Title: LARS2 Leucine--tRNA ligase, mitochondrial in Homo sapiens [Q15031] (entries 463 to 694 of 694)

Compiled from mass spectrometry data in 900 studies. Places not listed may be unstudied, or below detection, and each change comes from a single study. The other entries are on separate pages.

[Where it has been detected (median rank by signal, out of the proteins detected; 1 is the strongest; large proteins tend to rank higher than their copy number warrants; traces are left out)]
  KGN cells  no. 2500 of 4100 (1 study)
  AC16 cells  no. 3200 of 6500 (2 studies, 2200 to 4200)
  hESC-derived organoids  no. 3400 of 7200 (1 study)
  iPSC-derived macrophages  no. 2700 of 4500 (4 studies, 1900 to 3600)
  blood outgrowth endothelial cells  no. 3600 of 8300 (1 study)
  iPSC-derived midbrain dopaminergic neurons  no. 3300 of 6800 (2 studies, 3100 to 3500)
  pluripotent stem cell-derived neurons  no. 2600 of 4100 (1 study)
  H441 cells  no. 3500 of 7700 (2 studies, 3500 to 3600)
  skin-derived mast cells  no. 2600 of 4100 (1 study)
  ES-2 cells  no. 2800 of 4800 (1 study)
  transplanted colon organoids  no. 2800 of 4700 (1 study)
  dentate gyrus  no. 2800 of 4900 (1 study)
  microglia  no. 3400 of 7200 (1 study)
  SK-OV-3 cells  no. 2800 of 4900 (2 studies, 2600 to 3100)
  low-grade serous ovarian carcinoma cell lines  no. 3000 of 5500 (1 study)
  sperm  no. 2900 of 5000 (3 studies, 1400 to 3500)
  jejunal enteroids  no. 3400 of 6700 (1 study)
  CCRF-CEM cells  no. 2500 of 3600 (1 study)
  iPSC-derived cardiomyocyte differentiation culture  no. 2700 of 4400 (1 study)
  memory T cells  no. 3100 of 5500 (1 study)
  leukemic stem/progenitor cells  no. 3600 of 7800 (1 study)
  NIH:OVCAR-3 cells  no. 2900 of 4900 (1 study)
  HCC1937 cells  no. 2600 of 4100 (1 study)
  HMC3 cells  no. 3700 of 8100 (2 studies, 3500 to 3900)
  HEL cells  no. 3100 of 5500 (1 study)
  jejunal enterocytes  no. 3300 of 6200 (1 study)
  HPAF-II cells  no. 2900 of 4900 (1 study)
  intestinal organoid monolayers (Homo sapiens with microbial community)  no. 3300 of 6300 (1 study)
  SW1990 cells  no. 3500 of 7000 (1 study)
  brain organoids (Homo sapiens with Oropouche virus)  no. 3000 of 5200 (1 study)
  LOUCY cells  no. 2500 of 3600 (1 study)
  umbilical vein endothelial cells  no. 3300 of 6200 (2 studies, 3000 to 3600)
  cardiac endothelial cells  no. 3900 of 8400 (1 study)
  HaCaT cells (Homo sapiens with Human alphaherpesvirus 1)  no. 3200 of 5800 (1 study)
  LM3 cells  no. 3100 of 5300 (1 study)
  hepatic stellate cells  no. 3400 of 6400 (1 study)
  fibroblasts (Homo sapiens with Murine respirovirus)  no. 3600 of 7300 (1 study)
  urothelial tumor cells  no. 2600 of 3700 (1 study)
  blastocyst  no. 3200 of 5800 (1 study)
  RPTEC/TERT1 cells  no. 2700 of 4000 (1 study)
  aortic smooth muscle cells  no. 3100 of 5300 (1 study)
  JeKo-1 cells  no. 3200 of 5500 (1 study)
  LM2 cells  no. 3700 of 7400 (1 study)
  BJ-5ta cells  no. 3500 of 6400 (1 study)
  prostate cancer organoids  no. 3700 of 7100 (1 study)
  Ewing sarcoma xenograft tumors (Homo sapiens with Mus musculus)  no. 3300 of 5600 (1 study)
  endothelial colony forming cells  no. 4000 of 8300 (1 study)
  coronary artery smooth muscle cells  no. 2800 of 4000 (1 study)
  HFFF-TERT fibroblasts (Homo sapiens with human cytomegalovirus)  no. 3400 of 5800 (1 study)
  peripheral blood mononuclear cells  no. 3500 of 6100 (4 studies, 1900 to 4300)
  bronchial epithelial cells  no. 3300 of 5500 (1 study)
  HBEC3-KT cells  no. 3000 of 4600 (1 study)
  thoracic aorta  no. 3700 of 6800 (1 study)
  DAOY cells  no. 3700 of 7000 (1 study)
  SK-MEL-239 cells  no. 3100 of 4700 (1 study)
  head and neck squamous cell carcinoma tumor  no. 4300 of 9200 (1 study)
  breast  no. 3400 of 5900 (1 study)
  Burkitt lymphoma tumor  no. 3200 of 4900 (1 study)
  iPSC-derived cardioids  no. 3100 of 4600 (1 study)
  SNU-387 cells  no. 3600 of 6300 (2 studies, 2500 to 4800)
  SK-N-BE(2) cells  no. 3700 of 6600 (2 studies, 3700 to 3800)
  CaOV3 cells  no. 3300 of 5000 (1 study)
  bronchial epithelial cells (Homo sapiens with Severe acute respiratory syndrome coronavirus 2)  no. 3400 of 5400 (1 study)
  dermal fibroblasts  no. 3700 of 6200 (4 studies, 3100 to 4900)
  HMy2.C1R cells  no. 4100 of 7700 (1 study)
  pelvis  no. 3500 of 5400 (1 study)
  PANC-1 cells  no. 4000 of 7200 (4 studies, 2800 to 4500)
  coronary artery endothelial cells  no. 3300 of 4800 (1 study)
  bronchial epithelial cells (Homo sapiens with Severe acute respiratory syndrome-related coronavirus)  no. 3600 of 5400 (1 study)
  pleura  no. 3700 of 5500 (1 study)
  skull  no. 3600 of 5100 (1 study)
  jejunal mucosa  no. 4000 of 6400 (1 study)
  pancreatic stroma  no. 3700 of 5300 (1 study)
  EBC-1 cells  no. 4200 of 7100 (1 study)
  Panc 10.05 cells  no. 3800 of 5500 (1 study)
  MelJuSo cells  no. 4200 of 6700 (1 study)
  SK-N-BE(2) cells (Homo sapiens with Human alphaherpesvirus 3)  no. 3900 of 5600 (1 study)
  RCC4 cells  no. 4100 of 6300 (1 study)
  A-498 cells  no. 4500 of 7400 (1 study)
  cholangiocytes  no. 4600 of 7500 (1 study)
  Flp-In 293 cells  no. 4700 of 7700 (1 study)
  COR-L24 cells  no. 5000 of 8500 (1 study)
  skin organoid epidermis  no. 4600 of 7100 (1 study)
  MD55A3 cells  no. 4900 of 7700 (1 study)
  TIG-3 cells  no. 4700 of 6700 (1 study)
  pancreatic tumor  no. 5300 of 8200 (2 studies, 5300 to 5400)

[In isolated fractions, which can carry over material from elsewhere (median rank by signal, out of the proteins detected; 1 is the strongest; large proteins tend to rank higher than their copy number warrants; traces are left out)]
  cerebral cortex, sarkosyl-insoluble fraction  no. 83 of 1800 (1 study)
  SH-SY5Y cells, mitochondria  no. 150 of 3000 (1 study)
  brain, sarkosyl-insoluble fraction  no. 180 of 2500 (1 study)
  PC-3 cells, membranes  no. 300 of 4600 (1 study)
  U2OS cells, mitochondria  no. 400 of 2100 (1 study)
  HEK293T cells, mitochondria  no. 470 of 2800 (3 studies, 230 to 510)
  K562 cells, mitochondria soluble fraction  no. 420 of 2200 (1 study)
  substantia nigra, synaptosomes  no. 310 of 1100 (1 study)
  HAP1 cells, mitochondria  no. 500 of 2700 (1 study)
  cerebral cortex, synaptoneurosomes  no. 730 of 5400 (1 study)
  K562 cells, mitochondria  no. 570 of 3100 (1 study)
  Huh7 cells, cytoplasm  no. 780 of 5700 (1 study)
  U2OS cells, mitochondrial membranes  no. 690 of 3600 (1 study)
  HEK293 cells, mitochondria  no. 850 of 5200 (4 studies, 570 to 1700)
  angular gyrus, sarkosyl-insoluble fraction  no. 1100 of 7500 (1 study)
  U2OS cells, mitochondria-enriched membranes  no. 780 of 3900 (1 study)
  SHEP21N cells, membranes  no. 740 of 3200 (1 study)
  AMO-1 cells, cell surface  no. 760 of 3300 (1 study)
  induced pluripotent stem cells, mitochondria-enriched membranes  no. 780 of 3300 (1 study)
  iPSC-derived cortical neurons, insoluble fraction  no. 870 of 3200 (1 study)
  K562 cells, lysosomal insoluble fraction  no. 950 of 3600 (1 study)
  HEK293 cells, nucleoplasm  no. 1000 of 4000 (1 study)
  HEK293F cells, microsomes  no. 1000 of 3500 (1 study)
  brain white matter, myelin  no. 1200 of 4600 (1 study)
  K562 cells, lysosomes  no. 1100 of 3700 (1 study)
  kidney organoids, cellular fraction  no. 1200 of 4100 (1 study)
  metastatic melanoma tissue, extracellular vesicles  no. 1500 of 6000 (1 study)
  IMR-90 cells, insoluble fraction  no. 1700 of 7300 (1 study)
  HEK293T cells, microsomes  no. 1600 of 6400 (1 study)
  glioblastoma cells, mitochondria-associated membranes  no. 1700 of 7500 (1 study)
  spinal cord, synaptoneurosomes  no. 1500 of 5500 (1 study)
  fibroblasts, organelles  no. 1800 of 6700 (1 study)

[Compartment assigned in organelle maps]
  mitochondrion  U2OS cells, Flp-In 293 cells, MRC-5 cells, fibroblasts, liver, HEK293 cells, SGBS adipocytes, THP-1 cells, iNeurons, iPSC-CMs, A549 cells

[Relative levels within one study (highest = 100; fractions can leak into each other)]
  T47D cells 100, HCC1419 cells 78, CAL-51 cells 68, BT-20 cells 66, down to HCC38 cells 50
  RKO cells 100, induced pluripotent stem cells 92, HT-29 cells 44
  BEL-1 cells cell surface 100, RS4;11 cells cell surface 69, EBV B lymphoblastoid cells cell surface 55, KOPN-8 cells cell surface 51, down to SEM cells cell surface 13
  ME-1 cells 100, HL-60 cells 96, PL-21 cells 71, THP-1 cells 71, down to UT-7 cells 8
  KYSE-270 cells 100, SU.86.86 cells 85, TT cells 77, COR-L24 cells 19
  fractions of trophectoderm stem cells: nanovesicles 100, whole 40
  HEK293T cells 100, Jurkat cells 77, CAL-33 cells 38, SK-N-AS cells 29
  HEK293T cells 100, HCT116 cells 56, RPE1 cells 39, U2OS cells 37
  HepG2 cells 100, HuH-6 cells 74, Huh7 cells 60, HuH-1 cells 54, down to SNU-387 cells 16
  K562 cells 100, NCI-H1975 cells 84, SK-MEL-2 cells 71, BLM cells 58, down to MCF7 cells 37
  HPAC cells 100, MIA PaCa-2 cells 73, PANC-1 cells 47, AsPC-1 cells 41, down to Panc 10.05 cells 21
  LNCaP cells 100, HepG2 cells 52, K562 cells 51, RKO cells 46, down to MCF7 cells 19
  HepG2 cells 100, Huh-6 cells 74, Huh7 cells 60, HuH-1 cells 55, down to SNU-387 cells 16
  OVSAHO cells 100, A2780 cells 97, KURAMOCHI cells 77, IGROV1 cells 39, down to CaOV3 cells 30
  fractions of neural stem cells: cytosol 100, whole 89, nucleus 25
  fractions of HEK293T cells: whole 100, REEP5-positive ER membrane vesicles 35, microsomes 30
  fractions of HEK293T cells: whole 100, SEC61b-positive ER membrane vesicles 44, microsomes 33
  fractions of MDA-MB-231 cells: motile vesicles 100, blebbisomes 52, large extracellular vesicles 29, small extracellular vesicles 16

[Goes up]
  human 22Rv1 prostate cancer cells vs human RWPE-1 benign prostate epithelial cells | 22Rv1 prostate cancer cells vs benign RWPE-1 cells, both in MEM | 7-fold (n=3)
  human A549-ACE2 cells | DZNep vs vehicle, SARS-CoV-2 infected | quantified only in SARS-CoV-2 DZNep (n=4)
  adrenal gland tissue from children | adrenocortical tumour vs normal adrenal tissue | 1.5-fold (n=32)
  primary B cells isolated from human peripheral blood and cultured | EBV infection (7 days) vs uninfected | 1.3-fold (n=3)
  primary chronic lymphocytic leukemia B cells from peripheral blood of patients, cultured ex vivo | 96 h after BCR stimulation vs before stimulation | 1.5-fold (n=6)
  10-week cortical organoids differentiated from human induced pluripotent stem cells vs human induced pluripotent stem cells (UCLiOO017-A-1 line) | cortical organoids (BrainPhys medium) vs undifferentiated iPSCs | 1.6-fold (n=3)
  human neocortex-derived neuroepithelial stem cell cultures | 30 days of differentiation vs undifferentiated stem cells | 1.7-fold (n=3)
  human neocortex-derived neuroepithelial stem cell cultures | 60 days of differentiation vs undifferentiated stem cells | 2.5-fold (n=3)
  human neocortex-derived neuroepithelial stem cell cultures | 90 days of differentiation vs undifferentiated stem cells | 2.7-fold (n=3)
  human neocortex-derived neuroepithelial stem cell cultures | 120 days of differentiation vs undifferentiated stem cells | 3.2-fold (n=2)
  adipocytes differentiated in culture from stromal vascular fraction cells of human subcutaneous adipose tissue | rosiglitazone vs solvent control | 3.3-fold (n=7)
  human HEK293 wild-type cells | hypoxia (1% O2, 1 week) vs normoxia (21% O2) | 1.6-fold (n=3)
  3D spheroids of primary human hepatocytes | serum-free substitute vs fetal bovine serum at seeding, 3 weeks culture | 1.6-fold (n=4)
  human HFF-1 foreskin fibroblasts | HCMV infection (72 h) vs mock, in wild-type cells | 1.6-fold (n=4)
  human HFF-1 foreskin fibroblasts | HCMV infection (72 h) vs mock, in ZAP knockout cells | 1.6-fold (n=4)
  human HMC3 microglial cells | Torin2 (24 h) vs DMSO | 1.8-fold (n=3)
  human Huh7 hepatoma cells | MERS-CoV infection (24 h) vs mock | 1.4-fold (n=3)
  human induced pluripotent stem cells 201B7 vs human dermal fibroblasts HDF1388 in culture | iPSC 201B7 vs parental dermal fibroblasts | 2.8-fold (n=3)
  human NGN3-inducible iPSC-derived neurons (NGN3m line) differentiated in culture | day 5 vs day 3 of doxycycline-induced NGN3 differentiation | 1.5-fold (n=3)
  human KGN granulosa tumor cells | PUM2 siRNA vs non-targeting siRNA | 1.9-fold (n=3)
  immune cell-depleted cell pellets (tumor, hepatocyte and stromal cells) from liver tissue of patients with hepatocellular carcinoma | hepatocellular carcinoma tumor vs adjacent non-tumorous liver | 1.5-fold (n=29)
  human LM3 hepatocellular carcinoma cells | MALAT1 knockdown vs negative control | 2-fold (n=3)
  human LNCaP prostate cancer cells vs human RWPE-1 benign prostate epithelial cells | LNCaP prostate cancer cells vs benign RWPE-1 cells, both in MEM | 5.9-fold (n=3)
  human MCF-7 breast cancer cells FACS-sorted from 3D spheroids | co-culture with neural progenitor cells vs spheroids alone | 1.4-fold (n=4)
  human MHH-ES-1 Ewing sarcoma cells with doxycycline-inducible EWSR1-FLI1 shRNA | doxycycline-induced EWSR1-FLI1 knockdown vs untreated | 1.8-fold (n=3)
  surface proteins of human monocyte-derived macrophages differentiated in culture from CD14+ blood monocytes | interleukin-4 (M2a polarisation) vs M-CSF-only control | 4.7-fold (n=2)
  human PANC-1 pancreatic cancer cells | PRLX-93936 (500 nM, 10 h) vs DMSO | 1.5-fold (n=3)
  pancreatic cells differentiated in vitro from human embryonic stem cell line HUES8 | day 59 duct-like organoids vs day 13 pancreatic progenitors | 1.4-fold (n=3)
  human PC3 prostate cancer cells vs human RWPE-1 benign prostate epithelial cells | PC3 prostate cancer cells vs benign RWPE-1 cells, both in MEM | 3.4-fold (n=3)
  human ReNcell neural stem cells differentiated into neurons | day 18 vs day 0 of neuronal induction, 2D culture | 1.6-fold (n=2)
  human ReNcell neural stem cells differentiated into neurons | day 8 vs day 0 of neuronal induction, 3D culture | 1.5-fold (n=2)
  human ReNcell neural stem cells differentiated into neurons | day 18 vs day 0 of neuronal induction, 3D culture | 1.6-fold (n=2)
  human SH-SY5Y neuroblastoma cells | retinoic acid in 10% FBS for 6 days vs undifferentiated | 2-fold (n=3)
  human SH-SY5Y neuroblastoma cells | differentiation for 10 days vs undifferentiated, wild type | 1.7-fold (n=3)
  human SW620 colorectal cancer cells | oxaliplatin vs untreated, both with scramble siRNA | 5.9-fold (n=3)
  PMA-differentiated human THP-1 macrophages vs human THP-1 cells | PMA-differentiated M0 macrophages vs undifferentiated THP-1 monocytes | 1.7-fold (n=3)

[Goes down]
  chromatin fraction of human BLaER1 cells | 24 h after induction vs uninduced, both DMSO vehicle | 1.5-fold (n=3)
  human BT-549 breast cancer cells vs human MCF-10A breast epithelial cells | BT-549 triple-negative breast cancer cells vs non-tumorigenic MCF-10A cells | 2-fold (n=9)
  engineered cardiac microtissues from human embryonic stem cell-derived cardiomyocytes and fibroblasts | hESC-macrophage engraftment vs no macrophages, day 3 | 1.6-fold (n=7)
  human cerebral organoids derived from stem cells | day 70 vs day 0 of differentiation | 1.4-fold (n=4)
  colorectal carcinoma tissue vs colorectal adenoma tissue | colorectal cancer vs adenoma | 1.8-fold (n=30)
  embryoid bodies differentiated from human hi12 iPSCs vs human hi12 induced pluripotent stem cells | embryoid bodies vs iPSCs | 1.3-fold (n=3)
  embryoid bodies differentiated from human HS980 embryonic stem cells vs human HS980 embryonic stem cells | embryoid body differentiation vs undifferentiated stem cells | 1.4-fold (n=3)
  frontal cortex tissue homogenates from human donors | cerebral amyloid angiopathy vs non-demented controls (Braak 0-3) | 2.3-fold (n=5)
  patient-derived GNS166 glioma stem cells cultured as adherent neural stem cell cultures | 5 µM FRB44 vs untreated | 1.5-fold (n=4)
  human HEK293T cells | ATP5PD knockout vs wild type | 1.9-fold (n=3)
  hepatic progenitor cells (day 9 of differentiation) derived from human embryonic stem cells | HNF4A DNA-binding domain deletion vs wild type, at day 9 | 1.5-fold (n=4)
  immature hepatocytes (day 16 of differentiation) derived from human embryonic stem cells | HNF4A DNA-binding domain deletion vs wild type, at day 16 | 2.1-fold (n=4)
  human HT-1080 fibrosarcoma cells | elesclomol with CuCl2 vs vehicle (DMSO) | 1.4-fold (n=3)
  human HT-1080 cells | PSTK knockout vs wild type, both treated with BSO | 1.6-fold (n=5)
  human HT-29 colorectal adenocarcinoma cells | 25 µM mitragynine (24 h) vs DMSO vehicle | 1.5-fold (n=5)
  human HT-29 colorectal adenocarcinoma cells | 50 µM mitragynine (24 h) vs DMSO vehicle | 1.7-fold (n=5)
  H9 human embryonic stem cells differentiating into induced neurons by NGN2 induction | day 1 vs day 0 of neuronal differentiation | 1.3-fold (n=2)
  H9 human embryonic stem cells differentiating into induced neurons by NGN2 induction | day 2 vs day 0 of neuronal differentiation | 1.4-fold (n=2)
  human iPSC-derived endothelial cells vs human induced pluripotent stem cells | iPSC-derived endothelial cells (day 21) vs undifferentiated iPSCs | 2.1-fold (n=3)
  human Ff-I01 iPSCs differentiated into hepatocyte-like cells in 2D culture | day 4 of differentiation vs day 0 iPSCs | 1.6-fold (n=2)
  human K029A melanoma cells | chronic BRAF-inhibitor resistant vs parental, both DMSO-treated | 2.1-fold (n=3)
  lysosomes isolated by Lyso-IP from human K562 CRISPRi cells (total lysosomal extract) | MYLIP knockdown vs non-targeting control | 1.4-fold (n=3)
  kidney organoids differentiated from human induced pluripotent stem cells | day 34 vs day 22 of differentiation | 2-fold (n=3)
  formalin-fixed paraffin-embedded liver tissue from patients with hepatocellular carcinoma | lymphocyte-rich hepatocellular carcinoma vs adjacent normal tissue | 2.2-fold (n=13)
  human MDA-MB-231 triple-negative breast cancer cells | TR-57 (150 nM, 48 h) vs DMSO vehicle | 3.3-fold (n=11)
  human MDA-MB-231 breast cancer cells vs human MCF-10A breast epithelial cells | MDA-MB-231 triple-negative breast cancer cells vs non-tumorigenic MCF-10A cells | 2.2-fold (n=9)
  3D neural stem cell spheroids derived from human SBAD2 iPSCs by neural induction vs human SBAD2 induced pluripotent stem cells | day 21 neural stem cells vs day 0 iPSCs | 1.6-fold (n=5)
  culture supernatant of human THP-1 cells | TNF plus cycloheximide (24 h) vs before treatment | 3.8-fold (n=4)
  tissue-engineered human veins | reconditioning with whole blood vs decellularized | 1.6-fold (n=15)

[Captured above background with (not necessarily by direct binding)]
  anti-FLAG pull-downs from human BT-12 atypical teratoid rhabdoid tumor cells | 3xFLAG-AMBRA1 pull-down vs 3xFLAG alone | 5.4-fold (n=5)
  StcE E447D mucin pull-downs from human Capan-2 pancreatic cancer cell lysate vs human Capan-2 pancreatic cancer cell lysate | StcE E447D pull-down vs unenriched lysate | 12-fold (n=3)
  streptavidin pull-downs of biotinylated proteins from human HCT116 cells expressing endogenous miniTurbo fusions | TOM20-miniTurbo BioID vs CPT1A-miniTurbo BioID control | 2.2-fold (n=2)
  streptavidin pull-downs of biotinylated proteins from mitochondria of human HEK293 Flp-In T-REx cells expressing BirA* fusions | GTPBP8-BirA* vs mitochondrial targeting sequence-BirA* control | 5-fold (n=3)
  streptavidin pull-downs of biotinylated proteins from mitochondria of human HEK293 Flp-In T-REx cells expressing BirA* fusions | GTPBP8 S124A-BirA* vs mitochondrial targeting sequence-BirA* control | 3.1-fold (n=3)
  streptavidin pull-downs of biotin-labelled proteins from human HEK293 cells expressing mitochondrial matrix-targeted APEX2 | MTS-APEX2 labelling pull-down vs negative control | 12-fold (n=3)
  streptavidin pull-downs of APEX2-biotinylated proteins from human HEK293T cells | lysosomal APEX2 (LAMP1) vs cytosolic APEX2 (NES) | 2.9-fold (n=3)
  streptavidin pull-downs from methanol-fixed human HEK293T cells expressing profilin 1 variants, labelled in trans with antibody-APEX2 | SunTag-tagged PFN1 C71G vs untagged PFN1 C71G | 5.3-fold (n=3)
  streptavidin pull-downs from methanol-fixed human HEK293T cells expressing profilin 1 variants, labelled in trans with antibody-APEX2 | SunTag-tagged PFN1 M114T vs untagged PFN1 M114T | 4.2-fold (n=3)
  streptavidin pull-downs of biotinylated proteins from human HEK293 T-REx cells expressing miniTurboID-V5 | PRICKLE2 miniTurboID vs miniTurboID alone | 3-fold (n=5)
  anti-HA pull-downs from human HT29 colorectal cancer cells with doxycycline-induced transgene | POU5F1B-HA pull-down vs GFP control | 2.5-fold (n=3)
  anti-FLAG pull-downs from human MDA-MB-231 cells | Flag-UBL3 pull-down vs Flag empty vector | quantified only in Flag-UBL3 (n=3)
  human Group 3 medulloblastoma cells | NDP52 IP vs control IP, both irradiated | 2-fold (n=3)

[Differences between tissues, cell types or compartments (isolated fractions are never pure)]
  Homo sapiens CD4+ T cells | membrane/organelle fraction vs cytosol, resting cells | 2.9-fold higher (n=3)
  Homo sapiens | foreskin fibroblasts vs H9 embryonic stem cells | 1.5-fold lower (n=3)
  Homo sapiens | foreskin fibroblasts vs HS980 embryonic stem cells | 1.3-fold lower (n=3)
  human HEK293T cells expressing cleavable epitope-tagged REEP5 | microsomes vs cell lysate | 3.2-fold lower (n=3)
  human HEK293T cells expressing cleavable epitope-tagged SEC61b | microsomes vs cell lysate | 2.9-fold lower (n=3)
  Homo sapiens | hepatic stellate cells vs hepatocytes | 2.8-fold lower (n=3)
  Homo sapiens | HepG2 cells vs PH5CH hepatocytes | 2.9-fold higher (n=3)
  Homo sapiens | HT-29 cells vs iPSCs | 2.1-fold lower (n=3)
  Homo sapiens | Huh-7 Lunet hepatoma cells vs HEK293 cells | quantified only in HEK293 (n=4)
  Homo sapiens | HUVECs vs iPSCs | 1.8-fold lower (n=3)
  Homo sapiens | KURAMOCHI vs NIHOVCAR3 cells | 2.3-fold higher (n=6)
  Homo sapiens | KURAMOCHI vs CAOV3 cells | 2.6-fold higher (n=6)
  sorted cells of the IDH1-mutant astrocytoma-derived line LGG275 after growth factor withdrawal | CD44-negative GLAST-negative oligodendrocyte-like cells vs CD44-positive GLAST-positive astrocyte-like cells | 1.6-fold lower (n=3)
  Homo sapiens | liver sinusoidal endothelial cells vs hepatocytes | 2.2-fold lower (n=3)
  extracellular vesicles from human MDA-MB-231 breast cancer cells | MoVes vs small EVs | 6.6-fold higher (n=3)
  human neural stem cells | nucleus vs whole cell input | 3.4-fold lower (n=4)
  human neural stem cells | nucleus vs cytosol | 3.9-fold lower (n=4)